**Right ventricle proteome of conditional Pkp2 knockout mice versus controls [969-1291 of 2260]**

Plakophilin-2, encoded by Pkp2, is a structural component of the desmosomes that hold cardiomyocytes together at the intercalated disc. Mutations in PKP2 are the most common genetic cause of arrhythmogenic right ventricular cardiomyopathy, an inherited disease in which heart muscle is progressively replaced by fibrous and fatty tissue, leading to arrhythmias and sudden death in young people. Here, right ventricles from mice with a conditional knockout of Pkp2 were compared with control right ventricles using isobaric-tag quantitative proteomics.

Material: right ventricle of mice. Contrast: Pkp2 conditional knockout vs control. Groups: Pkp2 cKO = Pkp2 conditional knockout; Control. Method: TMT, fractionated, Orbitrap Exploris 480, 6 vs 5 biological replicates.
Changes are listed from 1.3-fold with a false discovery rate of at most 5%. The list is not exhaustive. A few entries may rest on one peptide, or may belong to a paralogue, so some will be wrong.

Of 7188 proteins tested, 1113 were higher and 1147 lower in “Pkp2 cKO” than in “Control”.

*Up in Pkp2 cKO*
symbol	fold change	same direction in	q
Pon1	1.5x	6/6	0.03
Nmes1	1.5x	6/6	0.009
Rsrc1	1.5x	5/6	0.02
Galnt18	1.5x	6/6	0.02
Fn1	1.5x	6/6	0.002
Anxa4	1.5x	6/6	0.0004
Rbl1	1.5x	6/6	0.04
Rps19	1.5x	6/6	0.0004
Osbpl9	1.5x	6/6	0.0008
Csrp1	1.5x	6/6	0.005
Gpx3	1.5x	6/6	0.0004
Saa4	1.5x	6/6	0.001
Hpcal1	1.5x	6/6	0.0006
Kng1	1.5x	6/6	0.0004
Serpinf2	1.5x	6/6	0.007
Itgav	1.5x	6/6	0.0003
Man2b1	1.5x	6/6	0.0001
Sumo2	1.5x	6/6	0.006
Hnrnpa0	1.5x	6/6	0.0005
Inpp5d	1.5x	6/6	0.0003
Dnajc3	1.5x	6/6	0.004
Dok3	1.5x	6/6	0.002
Zbtb1	1.5x	5/6	0.05
Fcgr2	1.5x	6/6	0.0004
Col1a2	1.5x	6/6	0.0004
Yipf5	1.5x	6/6	0.01
Sec23b	1.5x	6/6	0.001
Sgpl1	1.5x	6/6	0.001
Mmp9	1.5x	5/6	0.04
Zfr	1.5x	6/6	0.0003
Tubb3	1.5x	6/6	0.0004
Cnn2	1.5x	6/6	0.0002
Fbl	1.5x	6/6	0.001
Trim33	1.5x	6/6	0.0008
Mbnl2	1.5x	6/6	0.008
Mcm6	1.5x	6/6	0.0005
Arid4a	1.5x	6/6	0.03
Rab8b	1.5x	6/6	0.003
Ifi205a	1.5x	6/6	0.0003
Ewsr1	1.5x	6/6	0.0006
Marcks	1.5x	6/6	0.003
Serpina7	1.5x	6/6	0.03
Chmp6	1.5x	6/6	0.001
Sp100	1.5x	6/6	0.0007
Sdc4	1.5x	6/6	0.02
Plxdc2	1.5x	6/6	0.01
Btk	1.5x	6/6	0.006
Rps7	1.5x	6/6	0.004
Rpf2	1.5x	6/6	0.01
Crp	1.5x	6/6	0.002
Braf	1.5x	6/6	0.01
Hnrnpf	1.5x	6/6	0.001
Manf	1.5x	6/6	0.001
Specc1	1.5x	6/6	0.0002
Ptbp3	1.5x	6/6	0.002
Tgfb1	1.5x	6/6	0.0004
Efemp2	1.5x	6/6	0.002
Cdc5l	1.5x	6/6	0.0002
Ambp	1.5x	6/6	0.0006
Umps	1.5x	6/6	0.008
Cbx3	1.5x	6/6	0.01
Erh	1.5x	6/6	0.002
Fgl2	1.5x	6/6	0.0009
Stx6	1.5x	6/6	0.01
Asah1	1.5x	6/6	0.0002
Ferry3	1.5x	6/6	0.002
Orm1	1.5x	6/6	0.009
Copb1	1.5x	6/6	0.0004
Hnrnpu	1.5x	6/6	0.0009
Ctsb	1.5x	6/6	0.003
Aacs	1.5x	6/6	0.001
Scly	1.5x	6/6	0.02
Prkcd	1.5x	6/6	0.0002
Eml3	1.5x	6/6	0.0008
Gak	1.5x	6/6	0.0004
Fkbp11	1.5x	6/6	0.0004
Cers5	1.5x	6/6	0.01
Yju2	1.5x	6/6	0.04
Fen1	1.5x	6/6	0.0007
Rac1	1.5x	6/6	0.003
Plcg2	1.5x	6/6	0.0003
Selenon	1.5x	6/6	0.005
Exosc7	1.5x	6/6	0.001
Irak4	1.5x	6/6	0.0004
Hnrnpm	1.5x	6/6	0.002
Msn	1.5x	6/6	0.0006
Stmn1	1.5x	6/6	0.002
Utp11	1.5x	6/6	0.05
Ddx39a	1.5x	6/6	0.001
Ckap4	1.5x	6/6	0.0002
Rflnb	1.5x	6/6	0.003
Cyp20a1	1.5x	6/6	0.0005
Cd9	1.5x	6/6	0.002
Ptpn6	1.5x	6/6	0.001
Phf5a	1.5x	6/6	0.004
Pomgnt1	1.5x	6/6	0.03
Top2b	1.5x	6/6	0.01
Nmi	1.5x	6/6	0.002
Slc38a2	1.5x	6/6	0.0008
Wasf2	1.5x	6/6	0.001
Nsdhl	1.5x	6/6	0.006
Dok2	1.5x	6/6	0.001
Ilf2	1.5x	6/6	0.0003
Trim28	1.5x	6/6	0.0004
Dclk1	1.5x	6/6	0.0003
Clec3b	1.5x	6/6	0.02
Tmem176b	1.5x	6/6	0.0003
Zmat2	1.5x	6/6	0.01
Glt8d1	1.5x	6/6	0.003
Serpina3n	1.5x	6/6	0.0003
Atf7ip	1.5x	6/6	0.001
Fhl3	1.5x	6/6	0.001
Lasp1	1.5x	6/6	0.0008
Plod2	1.5x	6/6	0.0008
Sh3pxd2b	1.5x	6/6	0.0002
Acta2	1.5x	6/6	0.002
Rrbp1	1.5x	6/6	0.0006
Hspb1	1.5x	6/6	0.002
Ptges3	1.5x	6/6	0.004
Pelp1	1.5x	6/6	0.02
Fam50a	1.5x	6/6	0.004
Nans	1.5x	6/6	0.001
Rcn2	1.5x	6/6	0.0004
Serpina1e	1.5x	5/6	0.03
Bcas2	1.5x	6/6	0.001
Hsp90aa1	1.5x	6/6	0.001
Hrg	1.5x	6/6	0.0003
Galnt2	1.5x	6/6	0.009
C8a	1.5x	6/6	0.001
Calu	1.5x	6/6	0.001
Utp15	1.5x	6/6	0.009
Phlda3	1.5x	6/6	0.03
Marcksl1	1.5x	6/6	0.005
Tardbp	1.5x	6/6	0.002
Galnt7	1.5x	6/6	0.0007
Epb41l2	1.5x	6/6	0.0006
Plec	1.5x	6/6	0.0002
Dop1a	1.5x	6/6	0.005
Msr1	1.5x	6/6	0.01
Cd248	1.5x	6/6	0.01
Nes	1.5x	6/6	0.0004
Actr2	1.5x	6/6	0.0006
Cdc42bpa	1.5x	6/6	0.0003
Rpl17	1.5x	5/6	0.01
Plce1	1.5x	5/6	0.04
Pitpna	1.5x	6/6	0.001
Cd34	1.5x	6/6	0.0005
Procr	1.5x	6/6	0.03
Copa	1.5x	6/6	0.001
Ifit2	1.5x	6/6	0.01
Rnaseh2a	1.5x	6/6	0.0006
Eif1	1.5x	6/6	0.0003
Pcolce	1.5x	6/6	0.01
Eif4a3	1.5x	6/6	0.002
Becn1	1.5x	6/6	0.002
Rpl36a	1.5x	5/6	0.04
Notch2	1.5x	6/6	0.002
Rabac1	1.5x	6/6	0.007
Cers2	1.5x	6/6	0.001
C8b	1.5x	6/6	0.0009
Ugdh	1.5x	6/6	0.0001

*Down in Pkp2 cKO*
gene	fold change	same direction in	q
Adck1	1.5x	6/6	0.005
Mrpl40	1.5x	6/6	0.001
Maob	1.5x	6/6	0.0002
Septin1	1.5x	6/6	0.004
Sdha	1.5x	6/6	0.001
Pex39	1.5x	6/6	0.002
Pptc7	1.5x	6/6	0.0007
C1qtnf9	1.5x	6/6	0.001
Nr2f6	1.5x	6/6	0.008
Vdac2	1.5x	6/6	0.004
Tlr13	1.5x	6/6	0.008
Gpihbp1	1.5x	6/6	0.0003
Pgm1	1.5x	6/6	0.0003
Adh1	1.5x	6/6	0.0002
Smim19	1.5x	6/6	0.03
Ctu2	1.5x	5/6	0.05
Isoc2a	1.5x	6/6	0.0003
Mrpl1	1.5x	6/6	0.002
Gsta4	1.5x	6/6	0.0006
Mrpl17	1.5x	6/6	0.0006
Glrx5	1.5x	6/6	0.0004
Cdc34	1.5x	6/6	0.02
Dmac2l	1.5x	6/6	0.0005
Sars2	1.5x	6/6	0.0006
mt-Nd3	1.5x	6/6	0.01
Got2	1.5x	6/6	0.002
Clpp	1.5x	6/6	0.0008
Aifm1	1.5x	6/6	0.0004
Mcur1	1.5x	6/6	0.0009
Aldoa	1.5x	6/6	0.0003
Smarcad1	1.5x	6/6	0.0007
Lipt1	1.5x	6/6	0.0004
Iigp1	1.5x	6/6	0.0004
Ndrg2	1.5x	6/6	0.001
Pgm5	1.5x	6/6	0.0003
Nudt15	1.5x	5/6	0.03
Mul1	1.5x	6/6	0.0002
Rtn2	1.5x	6/6	0.0004
Acy1	1.5x	6/6	0.0003
Mrpl24	1.5x	6/6	0.01
Abcc9	1.5x	6/6	0.001
Tomm6	1.5x	6/6	0.008
Dhrs7c	1.5x	6/6	0.0009
Acsl6	1.5x	6/6	0.0006
Ndufaf5	1.5x	6/6	0.001
Pyroxd1	1.5x	6/6	0.02
Rmnd1	1.5x	6/6	0.0005
Coa3	1.5x	6/6	0.004
Dlst	1.5x	6/6	0.001
Dok7	1.5x	6/6	0.01
Cmbl	1.5x	6/6	0.0003
Spr	1.5x	6/6	0.0002
Fh	1.5x	6/6	0.004
Tefm	1.5x	6/6	0.0008
Ndufb8	1.5x	6/6	0.001
Kcnq1	1.5x	6/6	0.007
Brpf1	1.5x	6/6	0.02
Slc29a1	1.5x	6/6	0.03
Hsf1	1.5x	6/6	0.005
Ankzf1	1.5x	6/6	0.003
Atpaf2	1.5x	6/6	0.0006
Mrpl23	1.5x	6/6	0.005
Atp5f1d	1.5x	6/6	0.006
Acsf3	1.5x	6/6	0.0003
Ociad2	1.5x	6/6	0.02
Glo1	1.5x	6/6	0.0002
Mfn1	1.5x	6/6	0.0001
Oxnad1	1.5x	6/6	0.0002
Steap3	1.5x	6/6	0.003
Mlycd	1.5x	6/6	0.0008
Suclg2	1.5x	6/6	0.0008
Mrps35	1.5x	6/6	0.0004
Ptcd2	1.5x	6/6	0.0002
Kif21a	1.5x	6/6	0.003
Timm8a1	1.5x	6/6	0.0009
Nectin1	1.5x	6/6	0.01
Ppp1r14c	1.5x	6/6	0.0006
Acacb	1.5x	6/6	0.0002
Hccs	1.5x	6/6	0.0003
Mrps5	1.5x	6/6	0.0002
Mrpl45	1.5x	6/6	0.0007
Trap1	1.5x	6/6	0.0002
Bcl9l	1.5x	6/6	0.02
D2hgdh	1.5x	6/6	0.002
Etfdh	1.5x	6/6	0.002
Znrd2	1.5x	6/6	0.0008
Lsm14b	1.5x	6/6	0.002
Fastkd2	1.5x	6/6	0.01
Trp53i11	1.5x	6/6	0.0009
Hycc1	1.5x	6/6	0.0006
Slc25a34	1.5x	6/6	0.01
Rgs13	1.5x	6/6	0.04
Bcl2l13	1.5x	6/6	0.002
Bri3bp	1.5x	6/6	0.008
Eci2	1.5x	6/6	0.002
Atp23	1.5x	6/6	0.003
Mrpl14	1.5x	6/6	0.0005
Napb	1.5x	6/6	0.02
Pacsin3	1.5x	6/6	0.001
Gpsm1	1.5x	6/6	0.005
Trak1	1.5x	6/6	0.0006
Mrps9	1.5x	6/6	0.0002
Acot13	1.5x	6/6	0.002
Bfar	1.5x	6/6	0.02
Mrps16	1.5x	6/6	0.0003
Tnni3k	1.5x	6/6	0.0001
Bcat2	1.5x	6/6	0.0005
Rab3a	1.5x	6/6	0.001
Trim36	1.5x	6/6	0.03
Mmaa	1.5x	6/6	0.002
Dhrs11	1.5x	6/6	0.0003
Gmpr	1.5x	6/6	0.0007
Atp5mj	1.5x	6/6	0.002
Pccb	1.5x	6/6	0.002
COA4	1.5x	6/6	0.004
Tango2	1.5x	6/6	0.0008
Pc	1.5x	6/6	0.0003
Ca14	1.5x	6/6	0.0002
Aqp7	1.5x	6/6	0.04
Rilp	1.5x	6/6	0.0003
Clpb	1.5x	6/6	0.0008
Nfs1	1.5x	6/6	0.0007
Mief1	1.5x	6/6	0.04
Sirt5	1.5x	6/6	0.0005
Atpaf1	1.5x	6/6	0.0002
Gstz1	1.5x	6/6	0.0004
Timm44	1.5x	6/6	0.002
Hspb3	1.5x	6/6	0.009
Ppox	1.5x	6/6	0.0004
Tmx2	1.5x	6/6	0.002
Pcmtd1	1.5x	6/6	0.003
Cox16	1.5x	6/6	0.002
Smpd2	1.5x	6/6	0.0005
Prodh	1.5x	6/6	0.0003
Mipep	1.5x	6/6	0.0001
Mterf3	1.5x	6/6	0.002
Alad	1.5x	6/6	0.0001
Sdhaf1	1.5x	6/6	0.02
Nudt8	1.5x	6/6	0.001
Prkce	1.5x	6/6	0.0007
Atad3a	1.5x	6/6	0.0003
Dnlz	1.5x	6/6	0.005
Sync	1.5x	6/6	0.0004
Cbr1	1.5x	6/6	0.0003
Tars2	1.5x	6/6	0.004
Ttc38	1.5x	6/6	0.0002
Echdc3	1.5x	6/6	0.0009
Pnkd	1.5x	6/6	0.001
Mrpl28	1.5x	6/6	0.0004
Cacnb3	1.5x	6/6	0.009
Popdc2	1.5x	6/6	0.02
Hibch	1.5x	6/6	0.003
Plin1	1.5x	6/6	0.03
Slc4a2	1.5x	6/6	0.04
Sod1	1.5x	6/6	0.001
Tamm41	1.5x	6/6	0.0002
Alas1	1.5x	6/6	0.0002
Polr2m	1.5x	6/6	0.02
Bsg	1.5x	6/6	0.005
Asb2	1.5x	6/6	0.0003
Mrpl10	1.5x	6/6	0.0007
Ppip5k2	1.5x	6/6	0.0002